## atuF Geranyl-CoA carboxylase, alpha-subunit (Biotin-containing) in Pseudomonas aeruginosa [Q9HZV6]

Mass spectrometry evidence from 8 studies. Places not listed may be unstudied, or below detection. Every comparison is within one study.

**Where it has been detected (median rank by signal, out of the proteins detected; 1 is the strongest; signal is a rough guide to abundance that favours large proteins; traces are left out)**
- cultured cells | no. 1200 of 3100 (6 studies, 310 to 2600)
- cultured cells (Pseudomonas aeruginosa with Pseudomonas phage phiKZ) | no. 1300 of 3000 (2 studies, 1100 to 1400)
- cultured cells (Pseudomonas aeruginosa with Pseudomonas phage WCHPA-P1) | no. 2300 of 3400 (1 study)